== Danio rerio Large ribosomal subunit protein uL1 (rpl10a) ==

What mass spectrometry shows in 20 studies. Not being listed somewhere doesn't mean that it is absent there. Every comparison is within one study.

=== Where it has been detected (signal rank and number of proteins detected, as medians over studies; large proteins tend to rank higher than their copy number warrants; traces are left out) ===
- retina: no. 35 of 1300 (1 study)
- liver: no. 100 of 3000 (2 studies, 35 to 180)
- larval trunk: no. 160 of 5700 (1 study)
- brain: no. 89 of 800 (1 study)
- larva: no. 270 of 3700 (2 studies, 240 to 300)
- endothelial cells: no. 200 of 2000 (1 study)
- embryo: no. 290 of 3800 (3 studies, 250 to 850)
- PAC2 cells: no. 400 of 6400 (1 study)
- gut: no. 120 of 480 (1 study)
- eye: no. 340 of 2700 (1 study)
- atrium: no. 480 of 5300 (1 study)
- ventricle: no. 520 of 5000 (1 study)
- gastrointestinal tract: no. 330 of 1700 (1 study)
- sperm: no. 810 of 4700 (1 study)
- testis: no. 440 of 1100 (1 study)
- heart: no. 750 of 1200 (1 study)

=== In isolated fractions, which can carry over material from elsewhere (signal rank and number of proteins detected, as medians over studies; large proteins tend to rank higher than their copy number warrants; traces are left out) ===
- skeletal muscle, mitochondria: no. 65 of 1100 (1 study)
- lens, cortex: no. 230 of 1600 (1 study)
- lens, nucleus: no. 340 of 1500 (1 study)

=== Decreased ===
- bbs1 knockout vs wild type, in whole eyes of adult zebrafish: 1.7x (n=4)